== Schizosaccharomyces pombe alp31 (Tubulin-specific chaperone A) [Q9Y703] ==

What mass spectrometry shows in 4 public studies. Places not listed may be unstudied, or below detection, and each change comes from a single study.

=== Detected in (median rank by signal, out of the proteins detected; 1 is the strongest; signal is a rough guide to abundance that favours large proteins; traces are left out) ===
cultured cells: no. 1700 of 3000 (2 studies, 1300 to 2100)

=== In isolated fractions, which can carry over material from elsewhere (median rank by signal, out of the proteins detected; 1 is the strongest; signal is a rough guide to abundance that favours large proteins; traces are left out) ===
cultured cells, culture medium: no. 650 of 2800 (1 study)

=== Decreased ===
Schizosaccharomyces pombe whole-cell lysates; phosphate-free medium for 24 h vs before starvation: 2.5-fold
culture medium of Schizosaccharomyces pombe cells grown in defined synthetic medium for 12 h; phosphate starvation for 12 h vs phosphate-replete medium: 2.8-fold (n=3)